CTHT_0025560 (Single-stranded DNA-binding protein), Chaetomium thermophilum [G0S604]

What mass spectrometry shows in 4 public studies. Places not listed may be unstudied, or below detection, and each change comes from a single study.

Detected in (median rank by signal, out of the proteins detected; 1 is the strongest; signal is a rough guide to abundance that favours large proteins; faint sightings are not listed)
* cultured cells: rank 130 of 5000 (1 study)
* mycelium: rank 1000 of 3700 (1 study)

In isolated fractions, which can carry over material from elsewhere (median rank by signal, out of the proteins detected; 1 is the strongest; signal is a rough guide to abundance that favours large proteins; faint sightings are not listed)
* cultured cells, high-molecular-weight SEC fractions: rank 100 of 3000 (1 study)

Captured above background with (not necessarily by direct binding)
* SND3-TwinStrep/CCDC47-FLAG pull-down vs wild-type control pull-down [anti-FLAG pull-downs from Chaetomium thermophilum membranes]: quantified only in SND3/CCDC47 IP (n=4)
* SND3-TwinStrep/CCDC47-FLAG pull-down vs wild-type control pull-down, both in the ribosome-pellet fraction [ribosome-pellet fraction of anti-FLAG pull-downs from Chaetomium thermophilum membranes]: quantified only in SND3/CCDC47 pellet (n=4)